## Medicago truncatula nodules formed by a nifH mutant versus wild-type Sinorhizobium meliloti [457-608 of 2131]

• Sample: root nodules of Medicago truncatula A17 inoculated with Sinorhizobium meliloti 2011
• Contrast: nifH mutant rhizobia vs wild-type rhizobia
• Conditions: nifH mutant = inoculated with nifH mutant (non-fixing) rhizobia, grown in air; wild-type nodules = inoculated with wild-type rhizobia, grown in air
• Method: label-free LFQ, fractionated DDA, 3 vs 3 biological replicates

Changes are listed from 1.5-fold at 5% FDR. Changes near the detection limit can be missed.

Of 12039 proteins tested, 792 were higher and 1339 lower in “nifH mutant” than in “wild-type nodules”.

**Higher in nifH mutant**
• 11412842, Putative sinapate 1-glucosyltransferase: 2.1-fold, 3/3 agree
• A0A072URI2, ABC transporter B family protein: 2.1-fold, 3/3 agree
• G7IG53, Heavy metal ATPase transporter: 2.1-fold, 3/3 agree
• 11419111, LysM-domain receptor-like kinase: 2.1-fold, 3/3 agree
• MTR_3g062950, Bis(5-adenosyl)-triphosphatase: 2.1-fold, 3/3 agree
• ID:35937015, Putative amino acid uptake ABC transporter periplasmic solute-binding protein precursor from Sinorhizobium meliloti: 2.1-fold, 3/3 agree
• MTR_2g098160, Putative transcription regulator A20-like family: 2.1-fold, 3/3 agree
• 11443832, Aldo/keto reductase: 2.1-fold, 3/3 agree
• 25485463, Amino-acid permease BAT1-like protein: 2.1-fold, 3/3 agree
• 11415708, Putative cyanohydrin beta-glucosyltransferase: 2.1-fold, 3/3 agree
• MTR_3g056675, Multidrug resistance protein ABC transporter family protein: 2.1-fold, 3/3 agree
• A0A072V9E9, Cytochrome P450 family 72 protein: 2.1-fold, 3/3 agree
• MTR_1829s0010, ATP synthase, F1 beta subunit: 2.1-fold, 3/3 agree
• ZIP7, Metal transport protein: 2.1-fold, 3/3 agree
• 11446242, Phospholipase A1: 2.1-fold, 3/3 agree
• ID:35937710, hypothetical protein from Sinorhizobium meliloti: 2.1-fold, 3/3 agree
• A0A072TW07, Nucleotide-diphospho-sugar transferase domain protein: 2-fold, 3/3 agree
• 25487135, Glucan endo-1,3-beta-glucosidase-like protein: 2-fold, 3/3 agree
• A0A072U2U0, Very-long-chain (3R)-3-hydroxyacyl-CoA dehydratase: 2-fold, 3/3 agree
• ID:35966575, hypothetical protein from Sinorhizobium meliloti: 2-fold, 3/3 agree
• G7JTE4, Aldo/keto reductase family oxidoreductase: 2-fold, 3/3 agree
• 11442519, Nucleoredoxin, putative: 2-fold, 3/3 agree
• G7J311, WAT1-related protein: 2-fold, 3/3 agree
• 11429594, Early nodulin 93: 2-fold, 3/3 agree
• 25487349, Thioredoxin: 2-fold, 3/3 agree
• 25485606, NADH-ubiquinone oxidoreductase B18 subunit, putative: 2-fold, 3/3 agree
• G7K7R3, Tyrosine kinase family protein: 2-fold, 3/3 agree
• MTR_4g081190, ABC transporter B family protein: 2-fold, 3/3 agree
• 11415919, Peroxidase: 2-fold, 3/3 agree
• 11430668, Glycosyltransferase: 2-fold, 3/3 agree
• ID:35967365, putative transmembrane protein from Sinorhizobium meliloti: 2-fold, 3/3 agree
• 11445843, Transmembrane protein, putative: 2-fold, 3/3 agree
• 25479756, Phloem protein: 2-fold, 3/3 agree
• ID:35921001, hydrolase from Sinorhizobium meliloti: 2-fold, 3/3 agree
• 25482576, Putative nucleotide-binding alpha-beta plait domain-containing protein: 2-fold, 3/3 agree
• 25493291, Loricrin-like protein: 2-fold, 3/3 agree
• 11433612, Peroxidase: 2-fold, 3/3 agree
• 25499754, Pumilio-family RNA-binding repeatprotein: 2-fold, 3/3 agree
• 25484285, Hyoscyamine 6-dioxygenase-like protein: 2-fold, 3/3 agree
• 11414497, Transmembrane protein, putative: 2-fold, 3/3 agree
• G7JAM5, Putative amino acid transporter, transmembrane domain-containing protein: 2-fold, 3/3 agree
• G7L6V5, Putative salicylate carboxymethyltransferase: 2-fold, 3/3 agree
• A0A072UXX2, Glucosidase II beta subunit-like protein: 2-fold, 3/3 agree
• A0A072VNK7, Glutathione S-transferase, amino-terminal domain protein: 2-fold, 3/3 agree
• MTR_1g098370, Histone-lysine N-methyltransferase ASHH1-like protein: 2-fold, 3/3 agree
• 25502061, Hydroxyproline-rich glycoprotein family protein: 2-fold, 3/3 agree
• MTR_1g044155, AT hook motif DNA-binding family protein: 2-fold, 3/3 agree
• 11437438, L-ascorbate oxidase: 2-fold, 3/3 agree
• G7JCD0, Plasma membrane ATPase: 2-fold, 3/3 agree
• 25487693, Nucleic acid-binding, OB-fold-like protein: 2-fold, 3/3 agree
• G7LGK5, NRAMP metal ion transporter 6: 2-fold, 3/3 agree
• 25491723, Peroxidase: 2-fold, 3/3 agree
• 11431609, Long-chain acyl-CoA synthetase: 2-fold, 3/3 agree
• G7J5E3, Phox (PX) domain protein: 2-fold, 3/3 agree
• A0A072TF60, Legume lectin beta domain protein: 2-fold, 3/3 agree
• 11420916, Cysteine proteinase inhibitor: 2-fold, 3/3 agree
• 25482099, Phospholipid/glycerol acyltransferase family protein: 2-fold, 3/3 agree
• A0A072U930, Major intrinsic protein (MIP) family transporter: 2-fold, 3/3 agree
• 11434759, Glycosyltransferase: 2-fold, 3/3 agree
• A0A072VE56, NAC transcription factor-like protein: 2-fold, 3/3 agree
• 11429071, Glycosyltransferase: 1.9-fold, 3/3 agree
• 11421071, Putative sirohydrochlorin ferrochelatase: 1.9-fold, 3/3 agree
• MTR_4g066070, Nodule-specific Glycine Rich Peptide: 1.9-fold, 3/3 agree
• ID:35973293, Conserved hypothetical signal peptide protein from Sinorhizobium meliloti: 1.9-fold, 3/3 agree
• 11407399, Glutathione S-transferase: 1.9-fold, 3/3 agree
• G7KNP2, Chloride channel protein: 1.9-fold, 3/3 agree
• 25496189, Glycosyltransferase: 1.9-fold, 3/3 agree
• 25480267, CASP-like protein: 1.9-fold, 3/3 agree
• 11417476, Glucan endo-1,3-beta-glucosidase: 1.9-fold, 3/3 agree
• 25499460, Harpin-induced-like protein: 1.9-fold, 3/3 agree
• 11414542, Anthocyanin 5-aromatic acyltransferase: 1.9-fold, 3/3 agree
• 25485929, D-erythro-sphingosine kinase/diacylglycerol kinase: 1.9-fold, 3/3 agree
• G7ISD9, Auxin-repressed/dormancy-associated protein: 1.9-fold, 3/3 agree
• MTR_8g012795, Defensin-like protein: 1.9-fold, 3/3 agree
• A0A072U2R3, Sugar porter (SP) family MFS transporter: 1.9-fold, 3/3 agree
• 11435891, Calcium-dependent lipid-binding (CaLB domain) family protein: 1.9-fold, 3/3 agree

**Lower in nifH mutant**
• ID:35968781, hypothetical protein from Sinorhizobium meliloti: 2.5-fold, 3/3 agree
• fpr, putative ferredoxin--NADP reductase from Sinorhizobium meliloti: 2.5-fold, 3/3 agree
• ID:35936485, Putative small heat shock protein,hsp20 family from Sinorhizobium meliloti: 2.5-fold, 3/3 agree
• arcC, ArcC carbamate kinase from Sinorhizobium meliloti: 2.5-fold, 3/3 agree
• 11405967, Polyol/monosaccharide transporter 1 from Medicago truncatula: 2.5-fold, 3/3 agree
• queA, putative S-adenosylmethionine:tRNA ribosyltransferase-isomerase(queuosine biosynthesis protein QueA) from Sinorhizobium meliloti: 2.5-fold, 3/3 agree
• eutB, Putative threonine dehydratase,involved in ectoine utilization from Sinorhizobium meliloti: 2.5-fold, 2/2 agree
• 25500932, Potassium efflux antiporter from Medicago truncatula: 2.5-fold, 3/3 agree
• 25499375, Cytochrome P450 family protein from Medicago truncatula: 2.5-fold, 3/3 agree
• 11442553, Glycosyltransferase from Medicago truncatula: 2.5-fold, 3/3 agree
• 11434651, IQ calmodulin-binding motif protein from Medicago truncatula: 2.5-fold, 3/3 agree
• ID:35918720, hypothetical protein from Sinorhizobium meliloti: 2.5-fold, 3/3 agree
• A0A072UEU5, ATP-binding protein, putative from Medicago truncatula: 2.5-fold, 3/3 agree
• 11415678, Putative universal stress protein A from Medicago truncatula: 2.5-fold, 3/3 agree
• ID:35916518, dehydrogenase from Sinorhizobium meliloti: 2.5-fold, 3/3 agree
• phoU, putative phosphate transport system transcriptional regulator from Sinorhizobium meliloti: 2.5-fold, 3/3 agree
• 11419299, LRR receptor-like kinase from Medicago truncatula: 2.5-fold, 3/3 agree
• ID:35966704, hypothetical protein from Sinorhizobium meliloti: 2.5-fold, 3/3 agree
• ID:35966766, Putative DNA polymerase III chi subunit from Sinorhizobium meliloti: 2.5-fold, 3/3 agree
• ID:35917553, hypothetical protein from Sinorhizobium meliloti: 2.5-fold, 3/3 agree
• nodP1, NodP1 ATP-sulfurylase small subunit from Sinorhizobium meliloti: 2.5-fold, 2/2 agree
• MTR_6g061820, Nodule Cysteine-Rich (NCR) secreted peptide from Medicago truncatula: 2.5-fold, 3/3 agree
• ID:35966607, hypothetical protein from Sinorhizobium meliloti: 2.5-fold, 3/3 agree
• rnk2, Putative regulator of nucleoside diphosphate kinase from Sinorhizobium meliloti: 2.5-fold, 3/3 agree
• ID:35969147, Putative transcriptional regulator from Sinorhizobium meliloti: 2.5-fold, 2/2 agree
• eno, putative enolase from Sinorhizobium meliloti: 2.5-fold, 3/3 agree
• ID:35919471, Isomerase from Sinorhizobium meliloti: 2.5-fold, 3/3 agree
• ID:35934526, hypothetical protein from Sinorhizobium meliloti: 2.5-fold, 3/3 agree
• 11421374, MAP kinase kinase kinase from Medicago truncatula: 2.5-fold, 3/3 agree
• 11424375, Nodule-specific Glycine Rich Peptide from Medicago truncatula: 2.5-fold, 3/3 agree
• ID:35965861, putative transmembrane protein from Sinorhizobium meliloti: 2.5-fold, 3/3 agree
• ID:35917593, Hypothetical protein from Sinorhizobium meliloti: 2.5-fold, 3/3 agree
• dnaB, putative replicative DNA helicase from Sinorhizobium meliloti: 2.5-fold, 3/3 agree
• ID:35966420, Putative hemolysin protein from Sinorhizobium meliloti: 2.5-fold, 3/3 agree
• A0A072VHL1, Peptide transporter from Medicago truncatula: 2.4-fold, 3/3 agree
• 25485207, FRIGIDA-like protein from Medicago truncatula: 2.4-fold, 2/2 agree
• ID:35965286, hypothetical protein from Sinorhizobium meliloti: 2.4-fold, 3/3 agree
• agaL2, putative alpha-galactosidase (melibiase) from Sinorhizobium meliloti: 2.4-fold, 3/3 agree
• G7J1E2, NMS32/34 protein, putative from Medicago truncatula: 2.4-fold, 3/3 agree
• fdsD, Putative NAD-dependent formate dehydrogenase delta subunit from Sinorhizobium meliloti: 2.4-fold, 2/2 agree
• dppB1, Oligopeptide ABC transporter,permease component from Sinorhizobium meliloti: 2.4-fold, 3/3 agree
• ate, Putative arginyl-tRNA--protein transferase from Sinorhizobium meliloti: 2.4-fold, 3/3 agree
• thiQ, Thiamine transport ATP-binding protein from Sinorhizobium meliloti: 2.4-fold, 3/3 agree
• rpoE6, RNA polymerase ECF sigma factor from Sinorhizobium meliloti: 2.4-fold, 2/2 agree
• ID:35973222, hypothetical protein from Sinorhizobium meliloti: 2.4-fold, 3/3 agree
• ID:35973357, Putative ATP-dependent RNA helicase from Sinorhizobium meliloti: 2.4-fold, 3/3 agree
• hpaG, Putative bifunctional enzyme 2-hydroxyhepta-2,4-diene-1,7-dioatesomerase 5-carboxymethyl-2-oxo-hex-3-ene-1,7-dioatedecarboxylase from Sinorhizobium meliloti: 2.4-fold, 3/3 agree
• ID:35918828, Hypothetical protein from Sinorhizobium meliloti: 2.4-fold, 3/3 agree
• leuC, putative 3-isopropylmalate dehydratase large subunit from Sinorhizobium meliloti: 2.4-fold, 3/3 agree
• G7JTH4, Caffeic acid O-methyltransferase from Medicago truncatula: 2.4-fold, 3/3 agree
• LB6, Leghemoglobin 6 from Medicago truncatula: 2.4-fold, 3/3 agree
• ID:35921329, hypothetical protein from Sinorhizobium meliloti: 2.4-fold, 2/2 agree
• ID:35965787, Putative peptidase from Sinorhizobium meliloti: 2.4-fold, 3/3 agree
• ID:35919887, oxidoreductase from Sinorhizobium meliloti: 2.4-fold, 3/3 agree
• fhs, putative formate--tetrahydrofolate ligase from Sinorhizobium meliloti: 2.4-fold, 3/3 agree
• rpmA, putative 50S ribosomal protein L27 from Sinorhizobium meliloti: 2.4-fold, 3/3 agree
• ID:35966974, hypothetical protein from Sinorhizobium meliloti: 2.4-fold, 3/3 agree
• MTR_5g056185, Late nodulin from Medicago truncatula: 2.4-fold, 3/3 agree
• A0A072U5M5, Putative NAD(P)H oxidase (H(2)O(2)-forming) from Medicago truncatula: 2.4-fold, 3/3 agree
• MTR_5g047670, Nodule Cysteine-Rich (NCR) secreted peptide from Medicago truncatula: 2.4-fold, 3/3 agree
• MTR_5g063580, Nodule Cysteine-Rich (NCR) secreted peptide from Medicago truncatula: 2.4-fold, 3/3 agree
• pyrC, putative dihydroorotase from Sinorhizobium meliloti: 2.4-fold, 3/3 agree
• NIP1, Major intrinsic protein (MIP) family transporter from Medicago truncatula: 2.4-fold, 3/3 agree
• ID:35967569, hypothetical protein from Sinorhizobium meliloti: 2.4-fold, 3/3 agree
• MTR_7g100340, Uncharacterized protein from Medicago truncatula: 2.4-fold, 2/2 agree
• greA, Transcription elongation factor from Sinorhizobium meliloti: 2.4-fold, 3/3 agree
• rnpA, putative ribonuclease P protein component (protein C5) from Sinorhizobium meliloti: 2.4-fold, 3/3 agree
• 11412329, Ferritin from Medicago truncatula: 2.4-fold, 3/3 agree
• hipO1, Putative hippurate hydrolase from Sinorhizobium meliloti: 2.4-fold, 3/3 agree
• MTR_5g062610, Nodule Cysteine-Rich (NCR) secreted peptide from Medicago truncatula: 2.4-fold, 3/3 agree
• 25500838, Serine/Threonine-kinase plant-like protein, putative from Medicago truncatula: 2.4-fold, 3/3 agree
• radA, Putative DNA repair protein from Sinorhizobium meliloti: 2.4-fold, 3/3 agree
• mocF, Putative ferredoxin reductase from Sinorhizobium meliloti: 2.4-fold, 3/3 agree
• 25493429, Pectin lyase superfamily protein from Medicago truncatula: 2.4-fold, 3/3 agree
• ehuB, ABC transporter,periplasmic ectoine/hydroxyectoine binding protein from Sinorhizobium meliloti: 2.4-fold, 3/3 agree
• recN, putative DNA repair protein from Sinorhizobium meliloti: 2.3-fold, 3/3 agree